Saccharomyces cerevisiae TIM23 (Mitochondrial import inner membrane translocase subunit TIM23)

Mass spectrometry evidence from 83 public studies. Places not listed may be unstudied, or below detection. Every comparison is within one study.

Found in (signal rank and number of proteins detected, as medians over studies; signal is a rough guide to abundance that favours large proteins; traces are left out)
meiotic cells | no. 800 of 2600 (1 study)
colonies | no. 900 of 2500 (1 study)
cultured cells | no. 1100 of 3300 (62 studies, middle half 890 to 1400)

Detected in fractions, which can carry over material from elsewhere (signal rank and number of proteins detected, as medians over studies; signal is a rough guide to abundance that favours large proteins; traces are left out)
cultured cells, mitochondria | no. 140 of 2600 (7 studies, 130 to 690)
cultured cells, 3,000 g pellet | no. 190 of 3900 (1 study)
cultured cells, 1,000 g pellet | no. 220 of 3900 (1 study)
cultured cells, nucleus | no. 220 of 3300 (1 study)
cultured cells, vacuolar membrane | no. 240 of 2600 (1 study)
cultured cells, 6,000 g pellet | no. 530 of 4000 (1 study)
cultured cells, vacuoles | no. 390 of 2100 (1 study)
cultured cells, insoluble fraction | no. 630 of 3000 (2 studies, 600 to 670)

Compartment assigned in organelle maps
mitochondrion | yeast cells

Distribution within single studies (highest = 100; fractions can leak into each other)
fractions of cultured cells: 100 kDa filter retentate 100, 50 kDa filter retentate 58, 30 kDa filter retentate 42
fractions of cultured cells: 3,000 g pellet 100, 1,000 g pellet 81, 6,000 g pellet 24, 12,000 g pellet 1

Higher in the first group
PMR1 deletion vs wild type, in Saccharomyces cerevisiae cells grown on synthetic minimal glucose medium for 24 h: 1.3-fold (n=3)

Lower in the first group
NatB catalytic subunit (naa20) knockout vs wild type, both in synthetic complete medium at 30 °C, in BY4741 yeast cells: 3.2-fold (n=4)
42 °C for 60 min vs 25 °C, Hsf1-depleted Msn2/4-deleted cells, in Saccharomyces cerevisiae cells: 2.8-fold (n=3)
10 h vs 0 h in sporulation medium, in diploid SK1 budding yeast cells: 1.8-fold (n=3)
desiccated and rehydrated soluble fraction vs total lysate, in clarified lysate of Saccharomyces cerevisiae BY4742 cells from log-phase culture: 6.9-fold (n=3)

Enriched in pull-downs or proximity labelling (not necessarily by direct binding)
Psd1-His vs untagged wild type, in Psd1-His containing complexes from mitochondria of Saccharomyces cerevisiae: 3.8-fold (n=4)
intermembrane space APEX vs no APEX, wild type, in streptavidin pull-downs of biotinylated proteins from isolated mitochondria of Saccharomyces cerevisiae: quantified only in WT IMS-APEX (n=4)
Aim11-HA pull-down vs empty vector, in anti-HA immunoprecipitates from isolated mitochondria of Saccharomyces cerevisiae: quantified only in Aim11-HA (n=2)